trans-3-Indoleacrylic acid

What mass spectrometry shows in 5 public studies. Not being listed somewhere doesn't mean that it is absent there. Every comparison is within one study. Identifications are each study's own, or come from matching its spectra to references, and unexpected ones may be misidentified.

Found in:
- blood serum (Homo sapiens): 1 study
- blood plasma (Homo sapiens): 1 study
- liver (Macaca fascicularis): 1 study
- hepatic portal vein serum (Macaca fascicularis): 1 study
- embryonic liver (Mus musculus): 1 study
- embryonic cerebrospinal fluid (Mus musculus): 1 study
- blood serum (Mus musculus): 1 study
- leaf (Sisymbrium officinale): 1 study